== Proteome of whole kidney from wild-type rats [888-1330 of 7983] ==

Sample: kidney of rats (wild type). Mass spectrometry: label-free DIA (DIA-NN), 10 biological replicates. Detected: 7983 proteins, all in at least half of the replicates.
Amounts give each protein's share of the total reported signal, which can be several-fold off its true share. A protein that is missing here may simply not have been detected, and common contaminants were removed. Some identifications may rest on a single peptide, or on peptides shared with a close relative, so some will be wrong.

gene	accession	protein	abundance (%)
Eif4b	Q5RKG9	Eukaryotic translation initiation factor 4B	0.017
Arpc5	Q4KLF8	Actin-related protein 2/3 complex subunit 5	0.017
Ugp2	Q4V8I9	UTP--glucose-1-phosphate uridylyltransferase	0.017
Psma3	P18422	Proteasome subunit alpha type-3	0.017
Kyat3	Q58FK9	Kynurenine--oxoglutarate transaminase 3	0.017
Acsf2	Q499N5	Medium-chain acyl-CoA ligase ACSF2, mitochondrial	0.017
Lamtor4	D4AD29	Ragulator complex protein LAMTOR4	0.017
Rpl23a	P62752	Large ribosomal subunit protein uL23	0.017
Pxn	Q66H76	Paxillin	0.017
Hnrnpr	Q566E4	Heterogeneous nuclear ribonucleoprotein Q	0.017
Vill	D3Z8F1	Villin-like	0.017
Prelp	Q9EQP5	Prolargin	0.017
Ddx46	Q62780	Probable ATP-dependent RNA helicase DDX46	0.017
Ptges3	P83868	Prostaglandin E synthase 3	0.016
Txndc12	Q498E0	Thioredoxin domain-containing protein 12	0.016
Grn	G3V8V1	Granulin precursor	0.016
Rpl26	P12749	Large ribosomal subunit protein uL24	0.016
Rad23b	Q4KMA2	UV excision repair protein RAD23 homolog B	0.016
Trappc2l	B2RYU6	Trafficking protein particle complex subunit 2-like protein	0.016
Acsf3	D3ZUX7	Acyl-CoA synthetase family member 3	0.016
Golga5	G3V6Z7	Golgin subfamily A member 5	0.016
Ndufb7	D3ZLT1	NADH dehydrogenase [ubiquinone] 1 beta subcomplex subunit 7	0.016
Snx6	B5DEY8	Sorting nexin	0.016
Sntb2	D3ZMX6	Beta-2-syntrophin	0.016
Aif1l	D3ZRD9	Allograft inflammatory factor 1-like	0.016
Pafah1b2	O35264	Platelet-activating factor acetylhydrolase IB subunit alpha2	0.016
Psmc4	Q63570	26S proteasome regulatory subunit 6B	0.016
Kank1	D4AE58	KN motif and ankyrin repeat domains 1	0.016
Psma7	P48004	Proteasome subunit alpha type-7	0.016
Hspa12a	D3ZC55	Heat shock 70 kDa protein 12A	0.016
Lrrc59	Q5RJR8	Leucine-rich repeat-containing protein 59	0.016
Clint1	Q6DGF2	Enthoprotin	0.016
Pi4ka	O08662	Phosphatidylinositol 4-kinase alpha	0.016
Capns1	Q64537	Calpain small subunit 1	0.016
Timm8a	Q9WVA1	Mitochondrial import inner membrane translocase subunit Tim8 A	0.016
Ap2b1	P62944	AP-2 complex subunit beta	0.016
Tgm2	Q9WVJ6	Protein-glutamine gamma-glutamyltransferase 2	0.016
Erp44	Q5VLR5		0.016
Bhmt	A0A0G2JSK9	Betaine-homocysteine S-methyltransferase	0.016
Snd1	Q66X93	Staphylococcal nuclease domain-containing protein 1	0.016
Set	Q63945	Protein SET	0.016
Lum	P51886	Lumican	0.016
Sub1	Q63396	Activated RNA polymerase II transcriptional coactivator p15	0.016
Rbp1	P02696	Retinol-binding protein 1	0.016
Fabp4	P70623	Fatty acid-binding protein, adipocyte	0.016
Mlec	Q5FVQ4	Malectin	0.016
Hspa1a/Hspa1b	P0DMW0	Heat shock 70 kDa protein 1A	0.016
Cbs	P32232	Cystathionine beta-synthase	0.016
Eef1d	Q68FR9	Elongation factor 1-delta	0.016
Osbpl8	A0A0G2JXN8	Oxysterol-binding protein	0.016
Alad	P06214	Delta-aminolevulinic acid dehydratase	0.016
Cxxc5l1	F8WFL6	CXXC-type zinc finger protein 5	0.016
Akr1c1	Q3MHS3	Aldo-keto reductase family 1, member C1	0.016
Snrpb/Snrpn	P17136	Small nuclear ribonucleoprotein-associated protein B	0.016
Arpc4	B2RZ72		0.015
Chmp4c	Q569C1	Charged multivesicular body protein 4c	0.015
Ap1b1	P52303	AP-1 complex subunit beta-1	0.015
Pgpep1	Q76IC5	Pyroglutamyl-peptidase 1	0.015
Col6a2	F1LNH3	Collagen type VI alpha 2 chain	0.015
Ybx1	P62961	Y-box-binding protein 1	0.015
Rpl21	P20280	Large ribosomal subunit protein eL21	0.015
Srsf7	D4A720	Serine/arginine-rich splicing factor 7	0.015
Cct5	Q68FQ0	T-complex protein 1 subunit epsilon	0.015
Rpl15	P61314	Large ribosomal subunit protein eL15	0.015
Psmd6	Q6PCT9	26S proteasome non-ATPase regulatory subunit 6	0.015
Acad8	M0RDK9	Acyl-CoA dehydrogenase family, member 8	0.015
Akr1b10	Q6AY99	aldose reductase	0.015
Xdh	F1LQS6	Xanthine dehydrogenase/oxidase	0.015
Iars2	A0A0G2K261	Isoleucine--tRNA ligase, mitochondrial	0.015
Cab39	A0A0G2JZH0	Calcium binding protein 39	0.015
Impa1	F1M978	Inositol-1-monophosphatase	0.015
Fkbp3	G3V6L9	peptidylprolyl isomerase	0.015
Btf3l4	D4A3I4	Transcription factor BTF3	0.015
Atp6v1d	Q6P503	V-type proton ATPase subunit D	0.015
Prodh2	Q2V057	Hydroxyproline dehydrogenase	0.015
Mt-nd5	P11661	NADH-ubiquinone oxidoreductase chain 5	0.015
Tstd1	M0R7U2		0.015
Tardbp	I6L9G6		0.015
Ldhd	A0A0G2K1W9	Probable D-lactate dehydrogenase, mitochondrial	0.015
Erlin2	B5DEH2	Erlin-2	0.015
Dglucy	D4A9W3	D-glutamate cyclase, mitochondrial	0.015
Cops7a	G3V8Z9	COP9 signalosome subunit 7A	0.015
Pdcd6ip	A0A140TAA4	Programmed cell death 6-interacting protein	0.015
Nans	B1WC26	N-acetylneuraminate-9-phosphate synthase	0.015
Bcap31	Q6AY58		0.015
Get3	G3V9T7	ATPase Get3	0.015
Copg1	Q4AEF8	Coatomer subunit gamma-1	0.015
Pck2	F1LQJ7	Phosphoenolpyruvate carboxykinase [GTP], mitochondrial	0.015
Lta4h	P30349	Leukotriene A-4 hydrolase	0.015
Pgls	P85971	6-phosphogluconolactonase	0.015
Cdc42bpb	Q7TT49	Serine/threonine-protein kinase MRCK beta	0.015
Lpp	Q5XI07	Lipoma-preferred partner homolog	0.015
Ap3b1	A0A0G2JWD6		0.015
Hnrnpm	Q62826	Heterogeneous nuclear ribonucleoprotein M	0.015
Serpinh1	Q5RJR9		0.015
Uqcr10	A0A0G2K8Q8		0.015
Dars1	P15178	Aspartate--tRNA ligase, cytoplasmic	0.015
Acad9	B1WC61	Complex I assembly factor ACAD9, mitochondrial	0.015
Psma6	P60901	Proteasome subunit alpha type-6	0.015
Apoa4	P02651	Apolipoprotein A-IV	0.015
Psmb7	Q9JHW0	Proteasome subunit beta type-7	0.015
Rabgap1l	D3ZKH6	RAB GTPase activating protein 1-like	0.015
Serpina1	P17475	Alpha-1-antiproteinase	0.014
Akr1b8	G3V786		0.014
Nid1	F1LM84	Nidogen 1	0.014
Qprt	Q5I0M2	Nicotinate-nucleotide pyrophosphorylase [carboxylating]	0.014
Tgfbi	D4A8G5	Transforming growth factor-beta-induced protein ig-h3	0.014
Cltb	P08082	Clathrin light chain B	0.014
Tfg	Q6AYR1	RCG52996, isoform CRA_a	0.014
Myh11	E9PTU4	Myosin-10	0.014
Eps15l1	D3ZJR1	Epidermal growth factor receptor substrate 15-like 1	0.014
Akr1c3l1	F1LU12	Aldo-keto reductase family 1 member C3-like 1	0.014
Ctsc	P80067	Dipeptidyl peptidase 1	0.014
Hspb1	G3V913	Heat shock protein beta-1	0.014
Psmb6	P28073	Proteasome subunit beta type-6	0.014
Mapre2	Q3B8Q0	Microtubule-associated protein RP/EB family member 2	0.014
Rac1	Q6RUV5	Ras-related C3 botulinum toxin substrate 1	0.014
Tjap1	A0A0G2K0W5	Tight junction associated protein 1	0.014
Tpm2	P58775	Tropomyosin beta chain	0.014
Dnm1l	O35303	Dynamin-1-like protein	0.014
Arpc1a	Q99PD4	Actin-related protein 2/3 complex subunit 1A	0.014
Ppif	P29117	Peptidyl-prolyl cis-trans isomerase F, mitochondrial	0.014
Fetub	Q9QX79	Fetuin-B	0.014
Cct4	Q7TPB1	T-complex protein 1 subunit delta	0.014
Rps26	P62856	Small ribosomal subunit protein eS26	0.014
Wars1	F8WFH8	Tryptophan--tRNA ligase, cytoplasmic	0.014
Serpina3k	P05545	Serine protease inhibitor A3K	0.014
Nfs1	Q99P39	Cysteine desulfurase	0.014
Fasn	P12785	Fatty acid synthase	0.014
Rack1	P63245	Small ribosomal subunit protein RACK1	0.014
Sntb1	D3ZWC6	Beta-1-syntrophin	0.014
Timm9	Q9WV97	Mitochondrial import inner membrane translocase subunit Tim9	0.014
Slc25a20	P97521	Mitochondrial carnitine/acylcarnitine carrier protein	0.014
Nme3	G3V816	Nucleoside diphosphate kinase	0.014
Mfsd4b1	D3ZDM4	Major facilitator superfamily domain containing 4B2 like 1	0.014
Lrpprc	F1LM33	Leucine-rich PPR motif-containing protein, mitochondrial	0.014
Ndufa3	A0A0G2KAA3	NADH dehydrogenase [ubiquinone] 1 alpha subcomplex subunit 3	0.014
Alyref	D3ZXH7	Aly/REF export factor	0.014
Syap1	F7F350	Synapse-associated protein 1	0.014
Dync1i2	Q62871	Cytoplasmic dynein 1 intermediate chain 2	0.014
Tent5c	Q5XIV0	Terminal nucleotidyltransferase 5C	0.014
Sec16a	D3ZN76	Protein transport protein sec16	0.014
Nptn	P97546	Neuroplastin	0.014
Slc13a3	Q9Z0Z5	Na(+)/dicarboxylate cotransporter 3	0.014
Fam210a	Q5XIJ4	Protein FAM210A	0.014
Slc7a13	Q5RKI7	Solute carrier family 7 member 13	0.014
Dnaja1	P63036	DnaJ homolog subfamily A member 1	0.014
Pfas	A0A0G2JTN4		0.014
Hnrnpf	Q794E4	Heterogeneous nuclear ribonucleoprotein F	0.014
Srsf3	Q0ZFS8	Serine/arginine-rich splicing factor 3	0.014
Sccpdh	Q6AY30	Saccharopine dehydrogenase-like oxidoreductase	0.014
Cdhr2	D3ZAN2	Cadherin-related family member 2	0.013
Dync1li1	Q9QXU8	Cytoplasmic dynein 1 light intermediate chain 1	0.013
Flnc	D3ZHA0	Filamin-C	0.013
Ppp2r1a	Q5XI34	Protein phosphatase 2 scaffold subunit A alpha	0.013
Rps24	P62850	Small ribosomal subunit protein eS24	0.013
Hnrnpul2	D4ABT8	Heterogeneous nuclear ribonucleoprotein U-like 2	0.013
Rab2a	P05712	Ras-related protein Rab-2A	0.013
Pklr	P12928	Pyruvate kinase PKLR	0.013
Psma5	Q6P9V6	Proteasome subunit alpha type	0.013
Ces1d	P16303	Carboxylesterase 1D	0.013
Glb1	D3ZUM4	Beta-galactosidase	0.013
Rpn2	P25235	Dolichyl-diphosphooligosaccharide--protein glycosyltransferase subunit 2	0.013
Ddx1	Q641Y8	ATP-dependent RNA helicase DDX1	0.013
Cygb	Q921A4	Cytoglobin	0.013
Tmt1b	Q562C4	Thiol S-methyltransferase TMT1B	0.013
Apoa2	P04638	Apolipoprotein A-II	0.013
Klc1	P37285	Kinesin light chain 1	0.013
Pdlim7	Q9Z1Z9	PDZ and LIM domain protein 7	0.013
Rad51ap2	M0R7M4	RAD51 associated protein 2	0.013
Me1	A0A0G2K1S6	Malic enzyme	0.013
Col6a1	D3ZUL3	Collagen alpha-1(VI) chain	0.013
Qars1	Q66H61	Glutamine--tRNA ligase	0.013
Coq9	Q68FT1	Ubiquinone biosynthesis protein COQ9, mitochondrial	0.013
Slc22a2	Q9R0W2	Solute carrier family 22 member 2	0.013
Ttc36	Q66H45	Tetratricopeptide repeat protein 36	0.013
Ahcyl1	B5DFN2	S-adenosylhomocysteine hydrolase-like protein 1	0.013
Sar1b	Q5HZY2	Small COPII coat GTPase SAR1B	0.013
Umod	P27590	Uromodulin	0.013
Mylk	A0A0G2K0Q7	Myosin light chain kinase, smooth muscle	0.013
Mt-atp8	P11608	ATP synthase F(0) complex subunit 8	0.013
Kynu	P70712	Kynureninase	0.013
Pdcd6	G3V7W1	Programmed cell death protein 6	0.013
Sdhd	Q6PCT8	Succinate dehydrogenase [ubiquinone] cytochrome b small subunit, mitochondrial	0.013
Naca	M0R9L0	Nascent polypeptide associated complex subunit alpha	0.013
Apoo	M0R7G4	MICOS complex subunit	0.013
Arpc1b	O88656	Actin-related protein 2/3 complex subunit 1B	0.013
Eloc	P83941	Elongin-C	0.013
Atp6v1b1	D3ZZS8	Vacuolar proton pump subunit B	0.013
Rab5b	A1L1J8	small monomeric GTPase	0.013
Stoml2	Q4FZT0	Stomatin-like protein 2, mitochondrial	0.013
Gnb2	P54313	Guanine nucleotide-binding protein G(I)/G(S)/G(T) subunit beta-2	0.013
Slc5a12	F1LWL8	Solute carrier family 5 member 12	0.013
Afmid	M0RC77	Kynurenine formamidase	0.013
Tomm20	Q62760	Mitochondrial import receptor subunit TOM20 homolog	0.013
G3bp1	D3ZYS7	Ras GTPase-activating protein-binding protein 1	0.013
Palm	Q920Q0	Paralemmin-1	0.013
Serbp1	Q6AXS5	SERPINE1 mRNA-binding protein 1	0.013
H4f3	M0R7B4	H1.3 linker histone, cluster member	0.013
Nherf2	G3V6D9	Na(+)/H(+) exchange regulatory cofactor NHE-RF	0.013
Psme2	Q63798	Proteasome activator complex subunit 2	0.013
Carhsp1	Q9WU49	Calcium-regulated heat stable protein 1	0.013
Q642A4	Q642A4	UPF0598 protein C8orf82 homolog	0.013
Cd59	P27274	CD59 glycoprotein	0.013
Mad1l1	D3ZIV3	Mitotic arrest deficient 1 like 1	0.013
Hccs	D3ZL85	Holocytochrome c-type synthase	0.013
Serpinb6a	Q6P9U0		0.013
Marcks	P30009	Myristoylated alanine-rich C-kinase substrate	0.013
Lancl1	Q9QX69	Glutathione S-transferase LANCL1	0.013
Rplp1	P19944	Large ribosomal subunit protein P1	0.013
Acat2	Q5XI22	Acetyl-CoA acetyltransferase, cytosolic	0.013
Snx12	D4A719	Sorting nexin 12	0.013
Cpped1	Q66H71	Serine/threonine-protein phosphatase CPPED1	0.013
Nat8f1	Q9QXT4	N-acetyltransferase 8F1	0.013
Col4a4	A0A0G2K742	Collagen type IV alpha 4 chain	0.013
Prcp	D4AA31	Lysosomal Pro-X carboxypeptidase	0.013
Acot8	Q8VHK0	Acyl-coenzyme A thioesterase 8	0.013
Manf	P0C5H9	Mesencephalic astrocyte-derived neurotrophic factor	0.013
Ptgr3	D4A264	15-oxoprostaglandin 13-reductase	0.013
Rnh1	P29315	Ribonuclease inhibitor	0.013
Cand1	P97536	Cullin-associated NEDD8-dissociated protein 1	0.012
Rps8	P62243	Small ribosomal subunit protein eS8	0.012
Gsta2	P04903	Glutathione S-transferase alpha-2	0.012
Ddx19a	Q68FX3	RNA helicase	0.012
Folh1	P70627	Glutamate carboxypeptidase 2	0.012
Lamb1	D3ZQN7	Laminin subunit beta-1	0.012
Slc23a1	Q9WTW7	Solute carrier family 23 member 1	0.012
Hsd11b2	P50233	11-beta-hydroxysteroid dehydrogenase type 2	0.012
Acot9	Q5U2X8	Acyl-CoA thioesterase 9	0.012
Eea1	A0A0G2K051	Early endosome antigen 1	0.012
Arpc2	P85970	Actin-related protein 2/3 complex subunit 2	0.012
Rmdn1	Q4G069	Regulator of microtubule dynamics protein 1	0.012
Phyhd1	Q5BJP9	Phytanoyl-CoA dioxygenase domain-containing protein 1	0.012
Mydgf	M0R3V4		0.012
Rtn4	Q9JK11	Reticulon-4	0.012
Aars1	P50475	Alanine--tRNA ligase, cytoplasmic	0.012
Smim24	M0RA54		0.012
Camsap1	D3Z8E6	Calmodulin-regulated spectrin-associated protein 1	0.012
Parva	Q9HB97	Alpha-parvin	0.012
Cisd2	D4AAE9	CDGSH iron sulfur domain 2	0.012
Cobll1	F1M124	Cordon-bleu WH2 repeat protein-like 1	0.012
Sumo1	Q5I0H3	Small ubiquitin-related modifier 1	0.012
Eif2s3	P81795	Eukaryotic translation initiation factor 2 subunit 3, X-linked	0.012
Bpgm	Q6P6G4	Phosphoglycerate mutase	0.012
Prpf19	Q9JMJ4	Pre-mRNA-processing factor 19	0.012
Slc16a7	Q63344	Monocarboxylate transporter 2	0.012
Metap2	P38062	Methionine aminopeptidase 2	0.012
Calu	G3V6S3	Calumenin	0.012
Eif4h	Q5XI72	Eukaryotic translation initiation factor 4H	0.012
Klhdc7a	M0R439	Kelch domain containing 7A	0.012
Tmem30a	A0A0G2JXG3	Cell cycle control protein	0.012
Apoh	Q5I0M1		0.012
Lhpp	Q5I0D5	Phospholysine phosphohistidine inorganic pyrophosphate phosphatase	0.012
Nid2	B5DFC9	Nidogen-2	0.012
Tmed10	Q63584	Transmembrane emp24 domain-containing protein 10	0.012
Gna11	Q9JID2	Guanine nucleotide-binding protein subunit alpha-11	0.012
Vamp8	Q9WUF4	Vesicle-associated membrane protein 8	0.012
Osbp	D4A9D8	Oxysterol-binding protein	0.012
Arcn1	Q66H80	Coatomer subunit delta	0.012
Ndufa11	Q80W89	NADH dehydrogenase [ubiquinone] 1 alpha subcomplex subunit 11	0.012
Skp1	Q6PEC4	S-phase kinase-associated protein 1	0.012
Sorbs1	F1M865	Sorbin and SH3 domain containing 1	0.012
Echdc2	D3ZIL6	Enoyl CoA hydratase domain containing 2	0.012
Glrx3	Q9JLZ1	Glutaredoxin-3	0.012
Acly	P16638	ATP-citrate synthase	0.012
Slc7a8	Q9WVR6	Large neutral amino acids transporter small subunit 2	0.012
Ush1c	Q4KMB9		0.012
D3ZXK6	D3ZXK6		0.012
H3-3b	P84245	Histone H3.3	0.012
Mt-cyb	P00159	Cytochrome b	0.012
Pygl	P09811	Glycogen phosphorylase, liver form	0.012
Akr1b7	Q5RJP0	Aldo-keto reductase family 1 member B7	0.012
Ehd4	Q8R3Z7	EH-domain containing 4	0.012
Dusp3	A0A0G2K3I9	Dual specificity protein phosphatase	0.012
Tmed7	D3ZTX0	Transmembrane emp24 domain-containing protein 7	0.012
Fubp1	Q32PX7	Far upstream element-binding protein 1	0.012
Mri1	Q5HZE4	Methylthioribose-1-phosphate isomerase	0.012
Mars1	D3Z941	Methionine--tRNA ligase, cytoplasmic	0.012
Cpt2	P18886	Carnitine O-palmitoyltransferase 2, mitochondrial	0.012
Renbp	P51607	N-acylglucosamine 2-epimerase	0.012
Elob	P62870	Elongin-B	0.012
Cst3	P14841	Cystatin-C	0.012
Csrp2	Q62908	Cysteine and glycine-rich protein 2	0.012
Nucb1	Q63083	Nucleobindin-1	0.012
Eif3f	D4AC36	Eukaryotic translation initiation factor 3 subunit F	0.012
Tmod3	Q6AXW2		0.012
Ilf3	Q9JIL3	Interleukin enhancer-binding factor 3	0.012
Plec	P30427	Plectin	0.011
Vta1	A0A096MKH2	Vesicle trafficking 1	0.011
Pgm2	F7FLB2	Phosphoglucomutase 2	0.011
Lad1	G3V779	Ladinin 1	0.011
Efhd2	Q4FZY0	EF-hand domain-containing protein D2	0.011
Slc38a3	Q9JHZ9	Sodium-coupled neutral amino acid transporter 3	0.011
Ada	Q920P6	Adenosine deaminase	0.011
Phf20l1	Q4V9H5	PHD finger protein 20-like protein 1	0.011
Btf3	Q5U3Y8	Transcription factor BTF3	0.011
Npepps	F1M9V7	Aminopeptidase	0.011
Dpp3	O55096	Dipeptidyl peptidase 3	0.011
Hdgf	Q8VHK7	Hepatoma-derived growth factor	0.011
Psma2	P17220	Proteasome subunit alpha type-2	0.011
Mlkl	D3ZKP6	Mixed lineage kinase domain-like protein	0.011
Por	P00388	NADPH--cytochrome P450 reductase	0.011
Psmd8	F1LMQ3	26S proteasome non-ATPase regulatory subunit 8	0.011
Sephs1	D3ZFY0	Selenide, water dikinase 1	0.011
Glod4	Q5I0D1	Glyoxalase domain-containing protein 4	0.011
Dbnl	Q9JHL4	Drebrin-like protein	0.011
Myl9	Q64122	Myosin regulatory light polypeptide 9	0.011
Mapre1	Q66HR2	Microtubule-associated protein RP/EB family member 1	0.011
Rpl23	P62832	Large ribosomal subunit protein uL14	0.011
Fmr1	Q80WE1	Fragile X messenger ribonucleoprotein 1	0.011
Bzw2	Q9WTT7	eIF5-mimic protein 1	0.011
Vps26a	Q6AY86	Vacuolar protein sorting-associated protein 26A	0.011
Vapb	Q9Z269	Vesicle-associated membrane protein-associated protein B	0.011
Dag1	F1M8K0	Dystroglycan 1	0.011
Cbr1	P47727	Carbonyl reductase [NADPH] 1	0.011
Copb2	O35142	Coatomer subunit beta'	0.011
Ubap2	A0A0U1RRQ3	Ubiquitin-associated protein 2	0.011
Sugct	Q68FU4	Succinyl-CoA:glutarate CoA-transferase	0.011
Pin1	B0BNL2	Peptidyl-prolyl cis-trans isomerase	0.011
Abcd3	P16970	ATP-binding cassette sub-family D member 3	0.011
Gtpbp6	D3ZLF0		0.011
Cndp1	Q66HG3	Beta-Ala-His dipeptidase	0.011
Vamp3	P63025	Vesicle-associated membrane protein 3	0.011
Psmc2	G3V7L6	26S proteasome regulatory subunit 7	0.011
Epb41l5	Q5FVG2	Band 4.1-like protein 5	0.011
Caprin1	Q5M9G3	Caprin-1	0.011
Dync2h1	D3ZBB8	Cytoplasmic dynein 2 heavy chain 1	0.011
Otub1	B2RYG6	Ubiquitin thioesterase OTUB1	0.011
Pnpt1	G3V6G7	Polyribonucleotide nucleotidyltransferase 1, mitochondrial	0.011
Prpf8	G3V6H2	Pre-mRNA-processing-splicing factor 8	0.011
Tomm5	A0A1B0GWY3		0.011
Slc22a1	Q63089	Solute carrier family 22 member 1	0.011
Eprs1	A0A0G2JZI2	Bifunctional glutamate/proline--tRNA ligase	0.011
Myh10	G3V9Y1	Myosin-10	0.011
Matr3	A0A0G2JSR7	Matrin-3	0.011
Myo1d	Q63357	Unconventional myosin-Id	0.011
Arhgap10	D4AB50	Rho GTPase activating protein 10	0.011
Rpl24	P83732	Large ribosomal subunit protein eL24	0.011
Gnai3	P08753	Guanine nucleotide-binding protein G(i) subunit alpha-3	0.011
Fuca1	P17164	Tissue alpha-L-fucosidase	0.011
Krt7	G3V712	Keratin, type II cytoskeletal 7	0.011
Enpp3	P97675	Ectonucleotide pyrophosphatase/phosphodiesterase family member 3	0.011
Pura	F1LPS8		0.011
Ostf1	Q6P686	Osteoclast-stimulating factor 1	0.011
A1m	Q63041	Alpha-1-macroglobulin	0.011
Bpnt1	Q9Z1N4	3'(2'),5'-bisphosphate nucleotidase 1	0.011
Mtpn	P62775	Myotrophin	0.011
Cgnl1	D4A3V5	Cingulin-like 1	0.011
Napg	A0A0G2K350	Gamma-soluble NSF attachment protein	0.011
Copb1	P23514	Coatomer subunit beta	0.011
Thy1	P01830	Thy-1 membrane glycoprotein	0.011
Msi2	F1LWE6	Musashi RNA-binding protein 2	0.011
Dhfr	Q920D2	Dihydrofolate reductase	0.011
Pdlim5	Q62920	PDZ and LIM domain protein 5	0.011
Fggy	F1LSP9	FGGY carbohydrate kinase domain-containing protein	0.011
Rps17	P04644	Small ribosomal subunit protein eS17	0.011
Kras	P08644	GTPase KRas	0.011
Rac2	Q5U1Y2	small monomeric GTPase	0.011
Opa1	Q2TA68	Dynamin-like GTPase OPA1, mitochondrial	0.011
Sdhc	Q641Z9	Succinate dehydrogenase cytochrome b560 subunit, mitochondrial	0.011
Mix23	D4A305	Protein MIX23	0.011
Rps6ka3	D3Z8E0	Ribosomal protein S6 kinase	0.011
Stt3a	B4F7C9	Dolichyl-diphosphooligosaccharide--protein glycosyltransferase subunit STT3A	0.011
Anxa3	P14669	Annexin A3	0.011
Apoa1	P04639	Apolipoprotein A-I	0.011
Mt-co1	P05503	Cytochrome c oxidase subunit 1	0.011
Khsrp	Q99PF5	Far upstream element-binding protein 2	0.011
Rpl36a	P83883	Large ribosomal subunit protein eL42	0.011
Gda	Q9JKB7	Guanine deaminase	0.011
Tars2	Q68FW7	Threonine--tRNA ligase, mitochondrial	0.011
Arf4	P61751	ADP-ribosylation factor 4	0.011
Khdrbs1	Q91V33	KH domain-containing, RNA-binding, signal transduction-associated protein 1	0.011
Erc1	A0A0G2JYT1	ELKS/RAB6-interacting/CAST family member 1	0.011
Rpl34	B2RZD4		0.011
Napa	P54921	Alpha-soluble NSF attachment protein	0.01
Coasy	Q5XIA5	Bifunctional coenzyme A synthase	0.01
Mt1	P02803	Metallothionein-1	0.01
Kif5b	Q2PQA9	Kinesin-1 heavy chain	0.01
Snrpg	B5DEP7	Small nuclear ribonucleoprotein G	0.01
Sptbn2	F1MA36	Spectrin beta chain	0.01
Eif3b	Q4G061	Eukaryotic translation initiation factor 3 subunit B	0.01
Lamb2	P15800	Laminin subunit beta-2	0.01
Dnajc13	D3ZN27	DnaJ heat shock protein family (Hsp40) member C13	0.01
Abcb9	Q9QYJ4	ABC-type oligopeptide transporter ABCB9	0.01
Cd9	P40241	CD9 antigen	0.01
Cmtm4	D4A110	CKLF-like MARVEL transmembrane domain containing 4	0.01
Gnas	P63095	Guanine nucleotide-binding protein G(s) subunit alpha isoforms short	0.01
Snu13	P55770	NHP2-like protein 1	0.01
Ddah2	Q6MG60	Putative hydrolase DDAH2	0.01
Slc43a2	D3ZDC2	Large neutral amino acids transporter small subunit 4	0.01
Lama1	D4A409	Basement membrane-specific heparan sulfate proteoglycan core protein	0.01
Abcb7	Q704E8	Iron-sulfur clusters transporter ABCB7, mitochondrial	0.01
Pmm2	B5DF46	Phosphomannomutase	0.01
Cnn2	D3ZRX9	Calponin	0.01
Eps8l2	F7DLY1	Epidermal growth factor receptor kinase substrate 8-like protein 2	0.01
Lypla2	Q9QYL8	Acyl-protein thioesterase 2	0.01
Septin2	Q91Y81	Septin-2	0.01
Rab2b	Q3B7V5		0.01
Snrpd2	B5DES0	Small nuclear ribonucleoprotein Sm D2	0.01
RGD1559960	F1LZT0		0.01
Igh-1a	P20761	Ig gamma-2B chain C region	0.01
Tmod2	P70566	Tropomodulin-2	0.01
Myl1	P02600	Myosin light chain 1/3, skeletal muscle isoform	0.01
Arpp19	Q712U5	cAMP-regulated phosphoprotein 19	0.01
Hp	P06866	Haptoglobin	0.01
Arsb	P50430	Arylsulfatase B	0.01
Ppp1r1a	P19103	Protein phosphatase 1 regulatory subunit 1A	0.01
Nolc1	P41777	Nucleolar and coiled-body phosphoprotein 1	0.01
Sf3b2	D3ZMS1	Splicing factor 3b, subunit 2	0.01
Coro1b	G3V940	Coronin	0.01
Uso1	P41542	General vesicular transport factor p115	0.01
Psmc3	Q63569	26S proteasome regulatory subunit 6A	0.01
Ube2v1	D3ZFY8	Ubiquitin conjugating enzyme E2 V1	0.01
Ca3	P14141	Carbonic anhydrase 3	0.01
Ncln	Q5XIA1	BOS complex subunit NCLN	0.0099
Cyp2d26	P10634	Cytochrome P450 2D26	0.0099
Psmd2	Q4FZT9	26S proteasome non-ATPase regulatory subunit 2	0.0099
Rab21	Q6AXT5	Ras-related protein Rab-21	0.0099
Ddx17	E9PT29	RNA helicase	0.0099
Gars1	Q5I0G4	Glycine--tRNA ligase	0.0099
Hmox2	P23711	Heme oxygenase 2	0.0099
Spr	P18297	Sepiapterin reductase	0.0099
Ola1	A0JPJ7	Obg-like ATPase 1	0.0098
Pls3	Q63598	Plastin-3	0.0098
Serpinf1	Q80ZA3	Serine (Or cysteine) peptidase inhibitor, clade F, member 1	0.0098
Gamt	P10868	Guanidinoacetate N-methyltransferase	0.0098
Mapk1	P63086	Mitogen-activated protein kinase 1	0.0098
Mt2	P04355	Metallothionein-2	0.0098
Trappc3	Q5U1Z2	Trafficking protein particle complex subunit 3	0.0098
Sumo2	P61959	Small ubiquitin-related modifier 2	0.0098
Fn3krp	B2RYN1	protein-ribulosamine 3-kinase	0.0098
Cast	P27321	Calpastatin	0.0098
C3	M0RBF1	Complement C3	0.0098
Casc3	Q8K3X0	Protein CASC3	0.0097
Enpp6	B0BND0	Glycerophosphocholine cholinephosphodiesterase ENPP6	0.0097
Tbca	Q6PEC1	Tubulin-specific chaperone A	0.0097
Ivns1abp	A0A0G2K427	Influenza virus NS1A binding protein	0.0097
Tomm70	Q75Q39	Mitochondrial import receptor subunit TOM70	0.0097
Snrpb2	B5DEQ4	Small nuclear ribonucleoprotein polypeptide B2	0.0097
Maob	P19643	Amine oxidase [flavin-containing] B	0.0097
Lims1	C0KUC6	LIM and senescent cell antigen-like-containing domain protein	0.0097
Mlycd	Q920F5	Malonyl-CoA decarboxylase, mitochondrial	0.0097
Dnm3	Q08877	Dynamin-3	0.0097